Title: tRNA uridine 5-carboxymethylaminomethyl modification enzyme MnmG (mnmG) in Zymomonas mobilis

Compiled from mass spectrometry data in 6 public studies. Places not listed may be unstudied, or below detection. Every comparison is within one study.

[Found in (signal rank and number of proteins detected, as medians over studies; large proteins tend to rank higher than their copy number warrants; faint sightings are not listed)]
cultured cells: #740 of 1500 (6 studies, 570 to 1100)

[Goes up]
sucrose-adapted growth vs glucose growth, in extracellular fraction (culture supernatant) of Zymomonas mobilis ZM4 expressing Caulobacter crescentus glycosyl hydrolase GH3: 1.5× (n=3)

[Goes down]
100% hydrolysate vs minimal medium, in Zymomonas mobilis ZM4 cultures grown anaerobically: 1.6× (n=3)